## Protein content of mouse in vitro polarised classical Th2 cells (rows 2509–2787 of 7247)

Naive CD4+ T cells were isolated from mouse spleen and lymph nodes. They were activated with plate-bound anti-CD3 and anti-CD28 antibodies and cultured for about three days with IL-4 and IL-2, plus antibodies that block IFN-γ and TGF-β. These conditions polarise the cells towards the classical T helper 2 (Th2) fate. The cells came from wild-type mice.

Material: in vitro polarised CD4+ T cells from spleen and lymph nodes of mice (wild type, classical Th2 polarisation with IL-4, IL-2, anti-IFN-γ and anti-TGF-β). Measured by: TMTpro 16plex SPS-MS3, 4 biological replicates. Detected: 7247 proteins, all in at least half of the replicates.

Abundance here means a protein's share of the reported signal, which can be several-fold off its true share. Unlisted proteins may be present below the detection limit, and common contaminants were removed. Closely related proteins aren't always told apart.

| rank | gene | accession | protein name | abundance (ppm) |
| --- | --- | --- | --- | --- |
| 2509 | Sec24a | Q3U2P1 | Protein transport protein Sec24A | 81 |
| 2510 | Kif3b | Q61771 | Kinesin-like protein KIF3B | 81 |
| 2511 | Pex14 | Q9R0A0 | Peroxisomal membrane protein PEX14 | 81 |
| 2512 | Vamp8 | O70404 | Vesicle-associated membrane protein 8 | 81 |
| 2513 | Tbcel | Q8C5W3 | Tubulin-specific chaperone cofactor E-like protein | 81 |
| 2514 | Dync1i2 | O88487 | Cytoplasmic dynein 1 intermediate chain 2 | 81 |
| 2515 | Otud7b | B2RUR8 | OTU domain-containing protein 7B | 81 |
| 2516 | Itgav | P43406 | Integrin alpha-V | 81 |
| 2517 | Tradd | Q3U0V2 | Tumor necrosis factor receptor type 1-associated DEATH domain protein | 81 |
| 2518 | Wac | Q924H7 | WW domain-containing adapter protein with coiled-coil | 81 |
| 2519 | Polr1c | P52432 | DNA-directed RNA polymerases I and III subunit RPAC1 | 81 |
| 2520 | Csnk1a1 | Q8BK63 | Casein kinase I isoform alpha | 81 |
| 2521 | Glb1 | P23780 | Beta-galactosidase | 81 |
| 2522 | Ercc6l | Q8BHK9 | DNA excision repair protein ERCC-6-like | 81 |
| 2523 | Srsf3 | P84104 | Serine/arginine-rich splicing factor 3 | 81 |
| 2524 | Tle3 | Q08122 | Transducin-like enhancer protein 3 | 80 |
| 2525 | Lman1 | Q9D0F3 | Protein ERGIC-53 | 80 |
| 2526 | Kpna6 | O35345 | Importin subunit alpha-7 | 80 |
| 2527 | Tkfc | Q8VC30 | Triokinase/FMN cyclase | 80 |
| 2528 | Gins3 | Q9CY94 | DNA replication complex GINS protein PSF3 | 80 |
| 2529 | Cog2 | Q921L5 | Conserved oligomeric Golgi complex subunit 2 | 80 |
| 2530 | Rngtt | O55236 | mRNA-capping enzyme | 80 |
| 2531 | Orc4 | O88708 | Origin recognition complex subunit 4 | 80 |
| 2532 | Taf4 | E9QAP7 | TATA-box binding protein associated factor 4 | 80 |
| 2533 | Khnyn | Q80U38 | Protein KHNYN | 80 |
| 2534 | Ndufb6 | Q3UIU2 | NADH dehydrogenase [ubiquinone] 1 beta subcomplex subunit 6 | 80 |
| 2535 | Dgcr8 | Q9EQM6 | Microprocessor complex subunit DGCR8 | 80 |
| 2536 | Adam10 | O35598 | Disintegrin and metalloproteinase domain-containing protein 10 | 80 |
| 2537 | Cdyl2 | Q9D5D8 | Chromodomain Y-like protein 2 | 80 |
| 2538 | Ppip5k2 | Q6ZQB6 | Inositol hexakisphosphate and diphosphoinositol-pentakisphosphate kinase 2 | 80 |
| 2539 | Apaf1 | O88879 | Apoptotic protease-activating factor 1 | 80 |
| 2540 | Mga | A2AWL7 | MAX gene-associated protein | 80 |
| 2541 | Tnfrsf9 | P20334 | Tumor necrosis factor receptor superfamily member 9 | 80 |
| 2542 | Enoph1 | Q8BGB7 | Enolase-phosphatase E1 | 80 |
| 2543 | Mpst | Q99J99 | 3-mercaptopyruvate sulfurtransferase | 80 |
| 2544 | Elmo2 | Q8BHL5 | Engulfment and cell motility protein 2 | 80 |
| 2545 | Ppt1 | O88531 | Palmitoyl-protein thioesterase 1 | 79 |
| 2546 | Ist1 | Q9CX00 | IST1 homolog | 79 |
| 2547 | Ppp2r2a | Q6P1F6 | Serine/threonine-protein phosphatase 2A 55 kDa regulatory subunit B alpha isoform | 79 |
| 2548 | Ppp4r3b | Q922R5 | Serine/threonine-protein phosphatase 4 regulatory subunit 3B | 79 |
| 2549 | Nop2 | Q922K7 | 28S rRNA (cytosine-C(5))-methyltransferase | 79 |
| 2550 | Acp1 | Q9D358 | Low molecular weight phosphotyrosine protein phosphatase | 79 |
| 2551 | Pigk | Q9CXY9 | GPI-anchor transamidase | 79 |
| 2552 | Bin1 | O08539 | Myc box-dependent-interacting protein 1 | 79 |
| 2553 | Lars2 | Q8VDC0 | Probable leucine--tRNA ligase, mitochondrial | 79 |
| 2554 | Elp2 | Q91WG4 | Elongator complex protein 2 | 79 |
| 2555 | Casp2 | P29594 | Caspase-2 | 79 |
| 2556 | Alg2 | Q9DBE8 | Alpha-1,3/1,6-mannosyltransferase ALG2 | 79 |
| 2557 | Cope | O89079 | Coatomer subunit epsilon | 79 |
| 2558 | Sfswap | Q3USH5 | Splicing factor, suppressor of white-apricot homolog | 79 |
| 2559 | Tcf25 | Q8R3L2 | Ribosome quality control complex subunit TCF25 | 79 |
| 2560 | Marf1 | Q8BJ34 | Meiosis regulator and mRNA stability factor 1 | 79 |
| 2561 | Srek1 | Q8BZX4 | Splicing regulatory glutamine/lysine-rich protein 1 | 79 |
| 2562 | Tap1 | P21958 | Antigen peptide transporter 1 | 79 |
| 2563 | P4ha1 | Q60715 | Prolyl 4-hydroxylase subunit alpha-1 | 79 |
| 2564 | Ano10 | Q8BH79 | Anoctamin-10 | 79 |
| 2565 | Prxl2a | Q9CYH2 | Peroxiredoxin-like 2A | 79 |
| 2566 | Tex30 | Q3TUU5 | Testis-expressed protein 30 | 79 |
| 2567 | Nt5c3b | Q3UFY7 | 7-methylguanosine phosphate-specific 5'-nucleotidase | 79 |
| 2568 | Asap1 | Q9QWY8 | Arf-GAP with SH3 domain, ANK repeat and PH domain-containing protein 1 | 79 |
| 2569 | Dtymk | P97930 | Thymidylate kinase | 79 |
| 2570 | Coro1c | Q9WUM4 | Coronin-1C | 78 |
| 2571 | Ptbp3 | Q8BHD7 | Polypyrimidine tract-binding protein 3 | 78 |
| 2572 | Thap12 | Q9CUX1 | 52 kDa repressor of the inhibitor of the protein kinase | 78 |
| 2573 | Morc2a | Q69ZX6 | ATPase MORC2A | 78 |
| 2574 | Tor1b | Q9ER41 | Torsin-1B | 78 |
| 2575 | Rbck1 | Q9WUB0 | RanBP-type and C3HC4-type zinc finger-containing protein 1 | 78 |
| 2576 | Coro1b | Q9WUM3 | Coronin-1B | 78 |
| 2577 | Usp38 | Q8BW70 | Ubiquitin carboxyl-terminal hydrolase 38 | 78 |
| 2578 | Mrps26 | Q80ZS3 | Small ribosomal subunit protein mS26 | 78 |
| 2579 | Polr2h | Q923G2 | DNA-directed RNA polymerases I, II, and III subunit RPABC3 | 78 |
| 2580 | Cenpf | E9Q3P4 | Centromere protein F | 78 |
| 2581 | Ndufaf4 | Q9D1H6 | NADH dehydrogenase [ubiquinone] 1 alpha subcomplex assembly factor 4 | 78 |
| 2582 | Hat1 | Q8BY71 | Histone acetyltransferase type B catalytic subunit | 78 |
| 2583 | Ano6 | Q6P9J9 | Anoctamin-6 | 78 |
| 2584 | Fbxo22 | Q78JE5 | F-box only protein 22 | 78 |
| 2585 | Utp4 | Q8R2N2 | U3 small nucleolar RNA-associated protein 4 homolog | 78 |
| 2586 | Ppp2r5c | Q60996 | Serine/threonine-protein phosphatase 2A 56 kDa regulatory subunit gamma isoform | 78 |
| 2587 | Kif22 | Q3V300 | Kinesin-like protein KIF22 | 78 |
| 2588 | Bcas2 | Q9D287 | Pre-mRNA-splicing factor SPF27 | 78 |
| 2589 | Smg6 | P61406 | Telomerase-binding protein EST1A | 78 |
| 2590 | Mrps35 | Q8BJZ4 | Small ribosomal subunit protein mS35 | 78 |
| 2591 | Fhod1 | Q6P9Q4 | FH1/FH2 domain-containing protein 1 | 78 |
| 2592 | Lactb | Q9EP89 | Serine beta-lactamase-like protein LACTB, mitochondrial | 78 |
| 2593 | Taf9/Taf9b | Q8VI33 | Transcription initiation factor TFIID subunit 9 | 78 |
| 2594 | Purb | O35295 | Transcriptional regulator protein Pur-beta | 78 |
| 2595 | Rpl27a | P14115 | Large ribosomal subunit protein uL15 | 78 |
| 2596 | Slc25a17 | O70579 | Peroxisomal membrane protein PMP34 | 78 |
| 2597 | Cdk4 | P30285 | Cyclin-dependent kinase 4 | 78 |
| 2598 | Cdkn1a | P39689 | Cyclin-dependent kinase inhibitor 1 | 78 |
| 2599 | Pabpn1 | Q8CCS6 | Polyadenylate-binding protein 2 | 78 |
| 2600 | Abcb7 | Q61102 | Iron-sulfur clusters transporter ABCB7, mitochondrial | 78 |
| 2601 | Polr3a | B2RXC6 | DNA-directed RNA polymerase | 78 |
| 2602 | Swi5 | Q8K3D3 | DNA repair protein SWI5 homolog | 77 |
| 2603 | Ccdc47 | Q9D024 | PAT complex subunit CCDC47 | 77 |
| 2604 | Q6PIU9 | Q6PIU9 | Uncharacterized protein FLJ45252 homolog | 77 |
| 2605 | Pex19 | Q8VCI5 | Peroxisomal biogenesis factor 19 | 77 |
| 2606 | Arih2 | Q9Z1K6 | E3 ubiquitin-protein ligase ARIH2 | 77 |
| 2607 | Cggbp1 | Q8BHG9 | CGG triplet repeat-binding protein 1 | 77 |
| 2608 | Abcb1b | P06795 | ATP-dependent translocase ABCB1 | 77 |
| 2609 | Klc4 | Q9DBS5 | Kinesin light chain 4 | 77 |
| 2610 | Gtf2h4 | O70422 | General transcription factor IIH subunit 4 | 77 |
| 2611 | Smarcad1 | Q04692 | SWI/SNF-related matrix-associated actin-dependent regulator of chromatin subfamily A containing DEAD/H box 1 | 77 |
| 2612 | Cd44 | P15379 | CD44 antigen | 77 |
| 2613 | Hmbs | P22907 | Porphobilinogen deaminase | 77 |
| 2614 | Taf1 | Q80UV9 | Transcription initiation factor TFIID subunit 1 | 77 |
| 2615 | Zc3h7a | E9PWW6 | Zinc finger CCCH type containing 7 A | 77 |
| 2616 | Dohh | Q99LN9 | Deoxyhypusine hydroxylase | 77 |
| 2617 | Icos | Q9WVS0 | Inducible T-cell costimulator | 77 |
| 2618 | Ube3c | Q80U95 | Ubiquitin-protein ligase E3C | 77 |
| 2619 | Lag3 | Q61790 | Lymphocyte activation gene 3 protein | 77 |
| 2620 | Plin3 | Q9DBG5 | Perilipin-3 | 77 |
| 2621 | Dcaf5 | Q80T85 | DDB1- and CUL4-associated factor 5 | 77 |
| 2622 | Jarid2 | Q62315 | Protein Jumonji | 77 |
| 2623 | Ptcd2 | Q8R3K3 | Pentatricopeptide repeat-containing protein 2, mitochondrial | 77 |
| 2624 | Surf6 | P70279 | Surfeit locus protein 6 | 77 |
| 2625 | Zfand6 | Q9DCH6 | AN1-type zinc finger protein 6 | 77 |
| 2626 | Slc12a4 | Q9JIS8 | Solute carrier family 12 member 4 | 77 |
| 2627 | Creld2 | Q9CYA0 | Protein disulfide isomerase Creld2 | 77 |
| 2628 | Rpl37 | Q9D823 | Large ribosomal subunit protein eL37 | 77 |
| 2629 | Pum2 | Q80U58 | Pumilio homolog 2 | 77 |
| 2630 | Kif14 | L0N7N1 | Kinesin-like protein KIF14 | 77 |
| 2631 | Pbk | Q9JJ78 | Lymphokine-activated killer T-cell-originated protein kinase | 77 |
| 2632 | Dennd4b | Q3U1Y4 | DENN domain-containing protein 4B | 76 |
| 2633 | Tbc1d13 | Q8R3D1 | TBC1 domain family member 13 | 76 |
| 2634 | Wdr90 | Q6ZPG2 | WD repeat-containing protein 90 | 76 |
| 2635 | Gfus | P23591 | GDP-L-fucose synthase | 76 |
| 2636 | Saal1 | Q9D2C2 | Protein SAAL1 | 76 |
| 2637 | Ankhd1 | E9PUR0 | Ankyrin repeat and KH domain containing 1 | 76 |
| 2638 | Cdc27 | A2A6Q5 | Cell division cycle protein 27 homolog | 76 |
| 2639 | Chd3 | B1AR17 | Chromodomain helicase DNA binding protein 3 | 76 |
| 2640 | Znf207 | Q9JMD0 | BUB3-interacting and GLEBS motif-containing protein ZNF207 | 76 |
| 2641 | Ddi2 | A2ADY9 | Protein DDI1 homolog 2 | 76 |
| 2642 | Gclc | P97494 | Glutamate--cysteine ligase catalytic subunit | 76 |
| 2643 | Cog8 | Q9JJA2 | Conserved oligomeric Golgi complex subunit 8 | 76 |
| 2644 | Pdap1 | Q3UHX2 | 28 kDa heat- and acid-stable phosphoprotein | 76 |
| 2645 | Alkbh5 | Q3TSG4 | RNA demethylase ALKBH5 | 76 |
| 2646 | Man2c1 | Q91W89 | Alpha-mannosidase 2C1 | 76 |
| 2647 | Racgap1 | Q9WVM1 | Rac GTPase-activating protein 1 | 76 |
| 2648 | Pex1 | Q5BL07 | Peroxisomal ATPase PEX1 | 76 |
| 2649 | Rbmxl1 | Q91VM5 | RNA binding motif protein, X-linked-like-1 | 76 |
| 2650 | Aftph | Q80WT5 | Aftiphilin | 76 |
| 2651 | Mocs3 | A2BDX3 | Adenylyltransferase and sulfurtransferase MOCS3 | 76 |
| 2652 | Rps6ka4 | Q9Z2B9 | Ribosomal protein S6 kinase alpha-4 | 76 |
| 2653 | Pank4 | Q80YV4 | 4'-phosphopantetheine phosphatase | 76 |
| 2654 | Csnk2b | P67871 | Casein kinase II subunit beta | 76 |
| 2655 | Ccdc43 | Q9CR29 | Coiled-coil domain-containing protein 43 | 76 |
| 2656 | Cnpy2 | Q9QXT0 | Protein canopy homolog 2 | 76 |
| 2657 | Mib1 | Q80SY4 | E3 ubiquitin-protein ligase MIB1 | 75 |
| 2658 | Hmgn2 | P09602 | Non-histone chromosomal protein HMG-17 | 75 |
| 2659 | Eno3 | P21550 | Beta-enolase | 75 |
| 2660 | Rab5b | P61021 | Ras-related protein Rab-5B | 75 |
| 2661 | Med17 | Q8VCD5 | Mediator of RNA polymerase II transcription subunit 17 | 75 |
| 2662 | Qtrt1 | Q9JMA2 | Queuine tRNA-ribosyltransferase catalytic subunit 1 | 75 |
| 2663 | Itgb7 | P26011 | Integrin beta-7 | 75 |
| 2664 | Ckap2 | Q3V1H1 | Cytoskeleton-associated protein 2 | 75 |
| 2665 | Tmem30a | Q8VEK0 | Cell cycle control protein 50A | 75 |
| 2666 | Rnaseh2c | Q9CQ18 | Ribonuclease H2 subunit C | 75 |
| 2667 | Arrb2 | Q91YI4 | Beta-arrestin-2 | 75 |
| 2668 | Prmt3 | Q922H1 | Protein arginine N-methyltransferase 3 | 75 |
| 2669 | Nedd1 | P33215 | Protein NEDD1 | 75 |
| 2670 | Slfn1 | Q9Z0I7 | Schlafen family member 1 | 75 |
| 2671 | Irf2bpl | Q8K3X4 | Probable E3 ubiquitin-protein ligase IRF2BPL | 75 |
| 2672 | Ndufa2 | Q9CQ75 | NADH dehydrogenase [ubiquinone] 1 alpha subcomplex subunit 2 | 75 |
| 2673 | Stub1 | Q9WUD1 | E3 ubiquitin-protein ligase CHIP | 75 |
| 2674 | Emc1 | Q8C7X2 | ER membrane protein complex subunit 1 | 75 |
| 2675 | Strn3 | Q9ERG2 | Striatin-3 | 75 |
| 2676 | Psmd7 | P26516 | 26S proteasome non-ATPase regulatory subunit 7 | 75 |
| 2677 | Nup58 | Q8R332 | Nucleoporin p58/p45 | 74 |
| 2678 | Fbxo3 | Q9DC63 | F-box only protein 3 | 74 |
| 2679 | Vps39 | Q8R5L3 | Vam6/Vps39-like protein | 74 |
| 2680 | Clpp | O88696 | ATP-dependent Clp protease proteolytic subunit, mitochondrial | 74 |
| 2681 | Hip1r | Q9JKY5 | Huntingtin-interacting protein 1-related protein | 74 |
| 2682 | Memo1 | Q91VH6 | Protein MEMO1 | 74 |
| 2683 | Gsr | P47791 | Glutathione reductase, mitochondrial | 74 |
| 2684 | Acsf2 | Q8VCW8 | Medium-chain acyl-CoA ligase ACSF2, mitochondrial | 74 |
| 2685 | Znf281 | Q99LI5 | Zinc finger protein 281 | 74 |
| 2686 | Nmt2 | O70311 | Glycylpeptide N-tetradecanoyltransferase 2 | 74 |
| 2687 | Tmed5 | Q9CXE7 | Transmembrane emp24 domain-containing protein 5 | 74 |
| 2688 | Lrrfip2 | Q91WK0 | Leucine-rich repeat flightless-interacting protein 2 | 74 |
| 2689 | Dcun1d5 | Q9CXV9 | DCN1-like protein 5 | 74 |
| 2690 | Nmd3 | Q99L48 | 60S ribosomal export protein NMD3 | 74 |
| 2691 | Osbpl9 | A2A8Z1 | Oxysterol-binding protein-related protein 9 | 74 |
| 2692 | Mrpl16 | Q99N93 | Large ribosomal subunit protein uL16m | 74 |
| 2693 | Dnajb4 | Q9D832 | DnaJ homolog subfamily B member 4 | 74 |
| 2694 | Nsmce1 | Q9D720 | Non-structural maintenance of chromosomes element 1 homolog | 74 |
| 2695 | Synj1 | Q8CHC4 | Synaptojanin-1 | 74 |
| 2696 | Mecp2 | Q9Z2D6 | Methyl-CpG-binding protein 2 | 74 |
| 2697 | Otud4 | B2RRE7 | OTU domain-containing protein 4 | 74 |
| 2698 | Chchd3 | Q9CRB9 | MICOS complex subunit Mic19 | 74 |
| 2699 | Yars2 | Q8BYL4 | Tyrosine--tRNA ligase, mitochondrial | 73 |
| 2700 | Tsc22d4 | Q9EQN3 | TSC22 domain family protein 4 | 73 |
| 2701 | Ythdc2 | B2RR83 | 3'-5' RNA helicase YTHDC2 | 73 |
| 2702 | Lyar | Q08288 | Cell growth-regulating nucleolar protein | 73 |
| 2703 | Plrg1 | Q922V4 | Pleiotropic regulator 1 | 73 |
| 2704 | Pycr2 | Q922Q4 | Pyrroline-5-carboxylate reductase 2 | 73 |
| 2705 | Cdk13 | Q69ZA1 | Cyclin-dependent kinase 13 | 73 |
| 2706 | Ubqln2 | Q9QZM0 | Ubiquilin-2 | 73 |
| 2707 | Washc1 | Q8VDD8 | WASH complex subunit 1 | 73 |
| 2708 | Cdk2 | P97377 | Cyclin-dependent kinase 2 | 73 |
| 2709 | Vrk1 | Q80X41 | Serine/threonine-protein kinase VRK1 | 73 |
| 2710 | Lrch1 | P62046 | Leucine-rich repeat and calponin homology domain-containing protein 1 | 73 |
| 2711 | Cwf19l2 | Q8BG79 | CWF19-like protein 2 | 73 |
| 2712 | Phf5a | P83870 | PHD finger-like domain-containing protein 5A | 73 |
| 2713 | Pals2 | Q9JLB0 | Protein PALS2 | 73 |
| 2714 | Aldh7a1 | Q9DBF1 | Alpha-aminoadipic semialdehyde dehydrogenase | 73 |
| 2715 | Dynll2 | Q9D0M5 | Dynein light chain 2, cytoplasmic | 73 |
| 2716 | Cdc45 | Q9Z1X9 | Cell division control protein 45 homolog | 73 |
| 2717 | Smarcd2 | Q99JR8 | SWI/SNF-related matrix-associated actin-dependent regulator of chromatin subfamily D member 2 | 72 |
| 2718 | Srcap | A0A087WQ44 | Snf2-related CREBBP activator protein | 72 |
| 2719 | Armc1 | Q9D7A8 | Armadillo repeat-containing protein 1 | 72 |
| 2720 | Ints12 | Q9D168 | Integrator complex subunit 12 | 72 |
| 2721 | Dop1b | Q3UHQ6 | Protein DOP1B | 72 |
| 2722 | Vps33b | P59016 | Vacuolar protein sorting-associated protein 33B | 72 |
| 2723 | Rsu1 | Q01730 | Ras suppressor protein 1 | 72 |
| 2724 | Ikbkg | O88522 | NF-kappa-B essential modulator | 72 |
| 2725 | Cdca7l | Q922M5 | Cell division cycle-associated 7-like protein | 72 |
| 2726 | Cnot3 | Q8K0V4 | CCR4-NOT transcription complex subunit 3 | 72 |
| 2727 | Rad54l2 | Q99NG0 | Helicase ARIP4 | 72 |
| 2728 | Plcg2 | Q8CIH5 | 1-phosphatidylinositol 4,5-bisphosphate phosphodiesterase gamma-2 | 72 |
| 2729 | Espl1 | P60330 | Separin | 72 |
| 2730 | Arhgap18 | Q8K0Q5 | Rho GTPase-activating protein 18 | 72 |
| 2731 | Dlst | Q9D2G2 | Dihydrolipoyllysine-residue succinyltransferase component of 2-oxoglutarate dehydrogenase complex, mitochondrial | 72 |
| 2732 | Adprs | Q8CG72 | ADP-ribosylhydrolase ARH3 | 72 |
| 2733 | Polr1b | P70700 | DNA-directed RNA polymerase I subunit RPA2 | 72 |
| 2734 | Mrpl12 | Q9DB15 | Large ribosomal subunit protein bL12m | 72 |
| 2735 | Becn1 | O88597 | Beclin-1 | 72 |
| 2736 | Mrps5 | Q99N87 | Small ribosomal subunit protein uS5m | 72 |
| 2737 | Tfg | Q9Z1A1 | TFG protein | 71 |
| 2738 | Pola2 | P33611 | DNA polymerase alpha subunit B | 71 |
| 2739 | Ecsit | Q9QZH6 | Evolutionarily conserved signaling intermediate in Toll pathway, mitochondrial | 71 |
| 2740 | Mrps22 | Q9CXW2 | Small ribosomal subunit protein mS22 | 71 |
| 2741 | Jak3 | Q62137 | Tyrosine-protein kinase JAK3 | 71 |
| 2742 | Crot | Q9DC50 | Peroxisomal carnitine O-octanoyltransferase | 71 |
| 2743 | Ciapin1 | Q8WTY4 | Anamorsin | 71 |
| 2744 | Stambp | Q9CQ26 | STAM-binding protein | 71 |
| 2745 | Tmem214 | Q8BM55 | Transmembrane protein 214 | 71 |
| 2746 | Relb | Q04863 | Transcription factor RelB | 71 |
| 2747 | Rbm45 | Q8BHN5 | RNA-binding protein 45 | 71 |
| 2748 | Atpaf2 | Q91YY4 | ATP synthase mitochondrial F1 complex assembly factor 2 | 71 |
| 2749 | Wbp4 | Q61048 | WW domain-binding protein 4 | 71 |
| 2750 | Ywhab | Q9CQV8 | 14-3-3 protein beta/alpha | 71 |
| 2751 | Nup43 | P59235 | Nucleoporin Nup43 | 71 |
| 2752 | B4galnt1 | Q09200 | Beta-1,4 N-acetylgalactosaminyltransferase 1 | 71 |
| 2753 | Osbpl11 | Q8CI95 | Oxysterol-binding protein-related protein 11 | 71 |
| 2754 | Flot2 | Q60634 | Flotillin-2 | 71 |
| 2755 | Igbp1 | Q61249 | Immunoglobulin-binding protein 1 | 71 |
| 2756 | Baz2b | A2AUY4 | Bromodomain adjacent to zinc finger domain protein 2B | 71 |
| 2757 | Ipo8 | Q7TMY7 | Importin-8 | 71 |
| 2758 | Atp5mf | P56135 | ATP synthase F(0) complex subunit f, mitochondrial | 71 |
| 2759 | Ivd | Q9JHI5 | Isovaleryl-CoA dehydrogenase, mitochondrial | 71 |
| 2760 | Grcc10 | O35127 | Protein C10 | 71 |
| 2761 | Map2k4 | P47809 | Dual specificity mitogen-activated protein kinase kinase 4 | 71 |
| 2762 | Clasrp | Q8CFC7 | CLK4-associating serine/arginine rich protein | 70 |
| 2763 | Os9 | Q8K2C7 | Protein OS-9 | 70 |
| 2764 | Ubac1 | Q8VDI7 | Ubiquitin-associated domain-containing protein 1 | 70 |
| 2765 | Iws1 | Q8C1D8 | Protein IWS1 homolog | 70 |
| 2766 | Ankzf1 | Q80UU1 | tRNA endonuclease ANKZF1 | 70 |
| 2767 | Ctsc | P97821 | Dipeptidyl peptidase 1 | 70 |
| 2768 | Rpl35 | Q6ZWV7 | Large ribosomal subunit protein uL29 | 70 |
| 2769 | Rnf214 | Q8BFU3 | RING finger protein 214 | 70 |
| 2770 | Usp16 | Q99LG0 | Ubiquitin carboxyl-terminal hydrolase 16 | 70 |
| 2771 | Pus7l | Q8CE46 | Pseudouridylate synthase PUS7L | 70 |
| 2772 | Atox1 | O08997 | Copper transport protein ATOX1 | 70 |
| 2773 | Cand2 | Q6ZQ73 | Cullin-associated NEDD8-dissociated protein 2 | 70 |
| 2774 | Kif23 | E9Q5G3 | Kinesin-like protein KIF23 | 70 |
| 2775 | Manba | Q8K2I4 | Beta-mannosidase | 70 |
| 2776 | Sar1b | Q9CQC9 | Small COPII coat GTPase SAR1B | 70 |
| 2777 | Ergic1 | Q9DC16 | Endoplasmic reticulum-Golgi intermediate compartment protein 1 | 70 |
| 2778 | Ireb2 | Q811J3 | Iron-responsive element-binding protein 2 | 70 |
| 2779 | Ppp1r12c | Q3UMT1 | Protein phosphatase 1 regulatory subunit 12C | 70 |
| 2780 | Sumo2/Sumo3 | P61957 | Small ubiquitin-related modifier 2 | 70 |
| 2781 | Tacc3 | Q9JJ11 | Transforming acidic coiled-coil-containing protein 3 | 70 |
| 2782 | Aspscr1 | Q8VBT9 | Tether containing UBX domain for GLUT4 | 70 |
| 2783 | Timm10 | P62073 | Mitochondrial import inner membrane translocase subunit Tim10 | 70 |
| 2784 | Psmd10 | Q9Z2X2 | 26S proteasome non-ATPase regulatory subunit 10 | 70 |
| 2785 | Arnt | P53762 | Aryl hydrocarbon receptor nuclear translocator | 69 |
| 2786 | Pcnp | Q6P8I4 | PEST proteolytic signal-containing nuclear protein | 69 |
| 2787 | Gss | P51855 | Glutathione synthetase | 69 |